Hydroxyproline-rich glycoprotein family protein (ZEAMMB73_Zm00001d028998) in Zea mays

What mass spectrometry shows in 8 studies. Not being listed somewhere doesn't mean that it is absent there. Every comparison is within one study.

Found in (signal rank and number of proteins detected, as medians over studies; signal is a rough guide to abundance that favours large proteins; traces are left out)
• root: rank 11 of 2200 (3 studies, 10 to 36)
• root (Zea mays with Herbaspirillum seropedicae): rank 100 of 1000 (1 study)
• callus: rank 130 of 1400 (1 study)
• leaf (Zea mays with Bipolaris maydis): rank 190 of 680 (1 study)
• leaf: rank 420 of 1700 (1 study)

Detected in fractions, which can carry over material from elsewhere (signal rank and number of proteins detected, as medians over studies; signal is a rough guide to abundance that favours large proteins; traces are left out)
• leaf, depleted of abundant proteins: rank 260 of 2100 (1 study)

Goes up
• roots of greenhouse-grown maize plants inoculated with Andropogon virginicus soil rhizobiota | drought (40% field capacity) vs ambient moisture (80% field capacity), both with autoclaved inoculum | 1.9× (n=3)

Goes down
• callus induced in culture from immature zygotic embryos of maize Tuxpeño VS-535 vs immature zygotic embryos of maize Tuxpeño VS-535 | callus induced from immature embryo (one month) vs immature embryo | 2.5× (n=3)
• callus induced in culture from mature zygotic embryos of maize Tuxpeño VS-535 vs mature zygotic embryos of maize Tuxpeño VS-535 | callus induced from mature embryo (one month) vs mature embryo | 1.5× (n=3)
• roots of greenhouse-grown maize plants inoculated with Andropogon virginicus soil rhizobiota | live vs autoclaved Andropogon inoculum, both under drought | 2.4× (n=3)
• roots of greenhouse-grown maize plants inoculated with Andropogon virginicus soil rhizobiota | live vs autoclaved Andropogon inoculum, both under ambient moisture | 2.9× (n=3)